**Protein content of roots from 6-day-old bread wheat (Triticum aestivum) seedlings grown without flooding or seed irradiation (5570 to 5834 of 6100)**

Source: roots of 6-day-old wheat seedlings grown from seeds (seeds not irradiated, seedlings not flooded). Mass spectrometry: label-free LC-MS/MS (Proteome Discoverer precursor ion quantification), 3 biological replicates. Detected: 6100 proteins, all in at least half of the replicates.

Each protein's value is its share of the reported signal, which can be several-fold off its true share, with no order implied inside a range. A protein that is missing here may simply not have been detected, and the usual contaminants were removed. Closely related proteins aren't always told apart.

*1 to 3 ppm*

| id | name |
| --- | --- |
| A0A3B5XTD4 | Uncharacterized protein |
| A0A3B5XZ27 | Tyrosine--tRNA ligase |
| A0A3B5YXR1 | Glutathione S-transferase |
| A0A3B5Z228 | GLOBIN domain-containing protein |
| A0A3B5Z4S9 | Fe2OG dioxygenase domain-containing protein |
| A0A3B5ZQ02 | Uncharacterized protein |
| A0A3B5ZUS4 | Cytochrome c-type biogenesis protein CcmE |
| A0A3B6AUT2 | Sucrose synthase |
| A0A3B6B031 | Exocyst complex component SEC5 |
| A0A3B6B2Q7 | Leucine-rich repeat-containing N-terminal plant-type domain-containing protein |
| A0A3B6BY66 | Dihydrolipoyllysine-residue succinyltransferase |
| A0A3B6CCC0 | RBR-type E3 ubiquitin transferase |
| A0A3B6DB42 | Sex determination protein tasselseed-2 |
| A0A3B6EEF6 | Prefoldin subunit 6 |
| A0A3B6EIF2 | Respiratory burst oxidase homolog protein B |
| A0A3B6FLF1 | Transcription initiation factor TFIID subunit 15b |
| A0A3B6FND9 | Protein kinase domain-containing protein |
| A0A3B6FPM4 | Ubiquitin carboxyl-terminal hydrolase |
| A0A3B6GVF8 | Subtilisin-like protease |
| A0A3B6H3X4 | CG-1 domain-containing protein |
| A0A3B6IQH2 | NB-ARC domain-containing protein |
| A0A3B6JMU2 | Ketoreductase domain-containing protein |
| A0A3B6KPR4 | Subtilisin-like protease |
| A0A3B6KS97 | Glycosyltransferase |
| A0A3B6LJ38 | DUF6598 domain-containing protein |
| A0A3B6LJI3 | WD_REPEATS_REGION domain-containing protein |
| A0A3B6LKK1 | RRM domain-containing protein |
| A0A3B6LT94 | Protein kinase domain-containing protein |
| A0A3B6NJH9 | Golgi SNAP receptor complex member 1 |
| A0A3B6NLZ1 | Cell wall hydroxyproline-rich glycoprotein |
| A0A3B6NRE2 | RBR-type E3 ubiquitin transferase |
| A0A3B6PSX9 | Sec39 domain-containing protein |
| A0A3B6RGY1 | RING-type domain-containing protein |
| A0A3B6RLI7 | Phosphoenolpyruvate carboxylase |
| A0A3B6RRI0 | Protein-serine/threonine phosphatase |
| A0A3B6SA74 | C2 domain-containing protein |
| A0A3B6SFU0 | RING-Gid-type domain-containing protein |
| A0A3B6SH09 | Methionyl-tRNA synthetase |
| A0A3B6SKZ5 | Microtubule-associated protein MAP65-1a |
| A0A3B6TXL0 | GDSL esterase/lipase |
| CAMPLR22A2D_LOCUS1391 | Genome assembly, chromosome: II |
| CAMPLR22A2D_LOCUS1654 | Genome assembly, chromosome: II |
| CAMPLR22A2D_LOCUS1992 | Genome assembly, chromosome: II |
| CAMPLR22A2D_LOCUS3111 | Genome assembly, chromosome: II |
| CAMPLR22A2D_LOCUS4244 | Genome assembly, chromosome: II |
| CAMPLR22A2D_LOCUS4942 | Genome assembly, chromosome: II |
| CAMPLR22A2D_LOCUS5603 | Methyltransferase |
| CAMPLR22A2D_LOCUS563 | Genome assembly, chromosome: II |
| Clo2 | Caleosin |
| Glb3 | Beta-1,3-glucanase |
| Gsp1B | Grain softness protein |
| LIP1 | Lipoyl synthase, mitochondrial |
| LOC100136980 | Protease inhibitor-like protein |
| LOC100415843 | Inositol-1-monophosphatase |
| LOC101669838 | Farnesyl pyrophosphate synthase |
| LOC123043246 | Stress-response A/B barrel domain-containing protein |
| LOC123044932 | 40S ribosomal protein S12 |
| LOC123045307 | CG-1 domain-containing protein |
| LOC123045681 | Prohibitin |
| LOC123046664 | ABC transporter C family member 13 |
| LOC123047069 | Aspergillus nuclease S(1) |
| LOC123047379 | FG-GAP repeat-containing protein |
| LOC123047524 | F-box domain-containing protein |
| LOC123048845 | Rab-GAP TBC domain-containing protein |
| LOC123050994 | Uncharacterized protein |
| LOC123051540 | Mediator of RNA polymerase II transcription subunit 33A |
| LOC123051566 | Peroxidase |
| LOC123051614 | Stress-related protein |
| LOC123051849 | PCI domain-containing protein |
| LOC123052027 | DUF4057 domain-containing protein |
| LOC123052944 | PlsC domain-containing protein |
| LOC123054689 | Chorein_N domain-containing protein |
| LOC123054865 | Uncharacterized protein |
| LOC123056076 | Protease Do-like PDZ domain-containing protein |
| LOC123058836 | BolA-like protein |
| LOC123059274 | Peptidase A1 domain-containing protein |
| LOC123059944 | Uncharacterized protein |
| LOC123060189 | Glycosyltransferase |
| LOC123060501 | UPF0020 domain-containing protein |
| LOC123060928 | C2 domain-containing protein |
| LOC123061076 | Rab proteins geranylgeranyltransferase component |
| LOC123061608 | Malate dehydrogenase |
| LOC123061864 | Glutamine amidotransferase type-2 domain-containing protein |
| LOC123062138 | UDP-arabinopyranose mutase |
| LOC123062209 | Uncharacterized protein |
| LOC123062438 | Uncharacterized protein |
| LOC123062734 | DNA polymerase |
| LOC123063147 | TCP domain-containing protein |
| LOC123063317 | SET domain-containing protein |
| LOC123064926 | Lecithin-cholesterol acyltransferase-like 1 |
| LOC123067672 | GFO_IDH_MocA domain-containing protein |
| LOC123068800 | 3-ketoacyl-CoA synthase |
| LOC123069997 | HTH arsR-type domain-containing protein |
| LOC123070284 | DUF1296 domain-containing protein |
| LOC123071704 | Uncharacterized protein |
| LOC123077305 | NAB domain-containing protein |
| LOC123077359 | Transcription initiation factor TFIID subunit 15b |
| LOC123077903 | Importin N-terminal domain-containing protein |
| LOC123078471 | PPC domain-containing protein |
| LOC123078701 | NAB domain-containing protein |
| LOC123078889 | VIP1 protein |
| LOC123079043 | Golgin-84 |
| LOC123079055 | Peptidase M28 domain-containing protein |
| LOC123079097 | Glycosyltransferase |
| LOC123079242 | AMP-binding domain-containing protein |
| LOC123079317 | Ubiquitinyl hydrolase 1 |
| LOC123079319 | beta-glucosidase |
| LOC123079834 | Glyco_hydro_18 domain-containing protein |
| LOC123079836 | Glyco_hydro_18 domain-containing protein |
| LOC123080041 | Protein kinase domain-containing protein |
| LOC123080262 | Methanethiol oxidase |
| LOC123080716 | RNA-dependent RNA polymerase |
| LOC123084913 | Uncharacterized protein |
| LOC123085675 | RNA helicase |
| LOC123085740 | Uncharacterized protein |
| LOC123085800 | Uncharacterized protein |
| LOC123086720 | Protein kinase domain-containing protein |
| LOC123087170 | TOG domain-containing protein |
| LOC123088512 | Uncharacterized protein |
| LOC123091396 | MORF/ORRM1/DAG-like MORF domain-containing protein |
| LOC123091681 | Uncharacterized protein |
| LOC123092330 | ATP-dependent Clp protease proteolytic subunit |
| LOC123092437 | E1 ubiquitin-activating enzyme |
| LOC123094080 | PH domain-containing protein |
| LOC123094879 | EF-hand domain-containing protein |
| LOC123095624 | VOC domain-containing protein |
| LOC123095862 | Protein kinase domain-containing protein |
| LOC123095959 | Uncharacterized protein |
| LOC123096697 | Protein kinase domain-containing protein |
| LOC123096801 | Uncharacterized protein |
| LOC123097867 | Arginine biosynthesis bifunctional protein ArgJ, chloroplastic |
| LOC123098230 | Methionyl-tRNA synthetase |
| LOC123098972 | Pre-mRNA-processing factor 19 |
| LOC123099174 | SpoU_methylase domain-containing protein |
| LOC123101121 | VWFA domain-containing protein |
| LOC123102082 | Ubiquitin carboxyl-terminal hydrolase |
| LOC123102106 | HMA domain-containing protein |
| LOC123102686 | 1-acylglycerol-3-phosphate O-acyltransferase |
| LOC123102859 | Uncharacterized protein |
| LOC123103438 | Phosphatidate cytidylyltransferase |
| LOC123103576 | PKS_ER domain-containing protein |
| LOC123103617 | OCRE domain-containing protein |
| LOC123105034 | Beta-glucosidase |
| LOC123105305 | GLTP domain-containing protein |
| LOC123105562 | RRM domain-containing protein |
| LOC123105716 | DUF7906 domain-containing protein |
| LOC123105785 | Uncharacterized protein |
| LOC123106345 | Deoxyuridine 5'-triphosphate nucleotidohydrolase |
| LOC123110790 | Usp domain-containing protein |
| LOC123110988 | SS18 N-terminal domain-containing protein |
| LOC123111098 | TFIIS N-terminal domain-containing protein |
| LOC123112091 | PDZ domain-containing protein |
| LOC123112501 | DAO domain-containing protein |
| LOC123113020 | HMG box domain-containing protein |
| LOC123113298 | tRNA (guanine-N(7)-)-methyltransferase non-catalytic subunit |
| LOC123113305 | Myosin-12 |
| LOC123113799 | Procollagen-proline 4-dioxygenase |
| LOC123114035 | Urease |
| LOC123114394 | Uncharacterized protein |
| LOC123119169 | Uncharacterized protein |
| LOC123119381 | 30S ribosomal protein S17, chloroplastic |
| LOC123119804 | Uncharacterized protein |
| LOC123121595 | Senescence-associated protein |
| LOC123121745 | Protein transport protein SEC23 |
| LOC123121918 | Uncharacterized protein |
| LOC123122290 | Glycosyltransferase |
| LOC123122955 | hydroperoxide dehydratase |
| LOC123123086 | Actin-related protein 7 |
| LOC123123763 | Protein kinase domain-containing protein |
| LOC123124003 | COP1-interacting protein-related |
| LOC123124381 | Abhydrolase_3 domain-containing protein |
| LOC123127267 | ADP,ATP carrier protein |
| LOC123128486 | Uncharacterized protein |
| LOC123128904 | Diphthamide synthase |
| LOC123129065 | Histone H2A |
| LOC123130157 | Glycosyltransferase |
| LOC123130957 | Phosphoglycerate mutase (2,3-diphosphoglycerate-dependent) |
| LOC123131665 | Beta-fructofuranosidase |
| LOC123132549 | Succinate-semialdehyde dehydrogenase |
| LOC123136297 | Peroxidase |
| LOC123136391 | T-complex protein 1 subunit eta |
| LOC123136730 | POTRA domain-containing protein |
| LOC123136821 | PKS_ER domain-containing protein |
| LOC123137013 | K Homology domain-containing protein |
| LOC123137081 | Uncharacterized protein |
| LOC123137535 | Phenylalanine ammonia-lyase |
| LOC123138210 | Methyltransf_11 domain-containing protein |
| LOC123138363 | TPR_REGION domain-containing protein |
| LOC123138460 | Alpha-amylase |
| LOC123139365 | TRUD domain-containing protein |
| LOC123139468 | ABC transporter domain-containing protein |
| LOC123139503 | ANK_REP_REGION domain-containing protein |
| LOC123139696 | Mic1 domain-containing protein |
| LOC123139912 | SNARE |
| LOC123140667 | Flavonoid 3',5'-hydroxylase |
| LOC123140671 | Kinesin motor domain-containing protein |
| LOC123144109 | Calcium-transporting ATPase |
| LOC123144392 | hydroperoxide dehydratase |
| LOC123144642 | Small nuclear ribonucleoprotein Sm D1 |
| LOC123144903 | SET domain-containing protein |
| LOC123145014 | Tripeptidyl-peptidase II |
| LOC123145226 | AAA domain-containing protein |
| LOC123145372 | W2 domain-containing protein |
| LOC123145636 | Usp domain-containing protein |
| LOC123145717 | Kinesin-like protein |
| LOC123149428 | AB hydrolase-1 domain-containing protein |
| LOC123149486 | Dynamin GTPase |
| LOC123149683 | GST N-terminal domain-containing protein |
| LOC123149864 | Histone H3 |
| LOC123149978 | Acylphosphatase |
| LOC123150237 | Uncharacterized protein |
| LOC123150605 | Protein kinase domain-containing protein |
| LOC123150741 | tRNA(adenine(34)) deaminase |
| LOC123151823 | Flavonoid 3',5'-hydroxylase |
| LOC123156485 | Glycosyltransferase 61 catalytic domain-containing protein |
| LOC123157151 | Cnd3 domain-containing protein |
| LOC123157819 | Tudor domain-containing protein |
| LOC123159453 | Calcium-binding EF hand family protein |
| LOC123161787 | 30S ribosomal protein S8, chloroplastic |
| LOC123164116 | AAA domain-containing protein |
| LOC123164415 | VHS domain-containing protein |
| LOC123165087 | RRM domain-containing protein |
| LOC123165315 | SKP1-like protein |
| LOC123165894 | GRAM domain-containing protein |
| LOC123169800 | RRM domain-containing protein |
| LOC123170048 | Cytochrome P450 |
| LOC123170225 | Glycosyltransferase |
| LOC123170870 | Chromatin structure-remodeling complex protein SYD |
| LOC123180114 | Arginine/serine-rich splicing factor |
| LOC123180526 | Methenyltetrahydrofolate cyclohydrolase |
| LOC123180627 | Acyl-coenzyme A oxidase 4, peroxisomal |
| LOC123180873 | NAD(P)H dehydrogenase (quinone) |
| LOC123181238 | Trafficking protein particle complex subunit 13 |
| LOC123181340 | Rab-GAP TBC domain-containing protein |
| LOC123181394 | glutathione transferase |
| LOC123181451 | Uncharacterized protein |
| LOC123183423 | RNA helicase |
| LOC123186876 | Aldo_ket_red domain-containing protein |
| LOC123187794 | Methyltransf_25 domain-containing protein |
| LOC123188895 | Phospholipase A-2-activating protein |
| LOC123189503 | RRM domain-containing protein |
| LOC123190221 | Coproporphyrinogen oxidase |
| LOC123190423 | Peroxisomal ATPase PEX6 |
| LOC123190497 | phospholipase A2 |
| LOC123190771 | Polysacc_synt_4 domain-containing protein |
| LOC123190870 | Mitogen-activated protein kinase |
| LOC543148 | Expansin EXPB10 |
| LOC543281 | Alpha amylase inhibitor protein |
| LOC543479 | EC protein I/II |
| LOC780687 | Fructan:fructan 1-fructosyltransferase |
| Prx113-B | Peroxidase |
| Q5BQ31 | Serine/threonine protein kinase |
| RAR1 | Cysteine and histidine-rich domain-containing protein RAR1 |
| taxi-I | Xylanase inhibitor |
| TRAES_3BF001600010CFD_c1 | Glutaredoxin domain-containing protein |
| TRAES_3BF005100050CFD_c1 | Uncharacterized protein |
| TRAES_3BF012500070CFD_c1 | Glutamine-dependent NAD(+) synthetase |
| TRAES_3BF013900030CFD_c1 | DNA polymerase delta subunit 3 |
| TRAES_3BF029700030CFD_c1 | UBC core domain-containing protein |
| TRAES_3BF030100050CFD_c1 | Aldo_ket_red domain-containing protein |
| TRAES_3BF050900020CFD_c1 | (bread wheat) hypothetical protein |
| TRAES_3BF092700010CFD_c1 | Uncharacterized protein |
| TRAES_3BF152900010CFD_c1 | THO complex subunit 2 |
| TRAES_3BF156800010CFD_c1 | F-box associated domain-containing protein |
| TRAES_3BF279600010CFD_c1 | Transcription initiation factor IIE subunit alpha |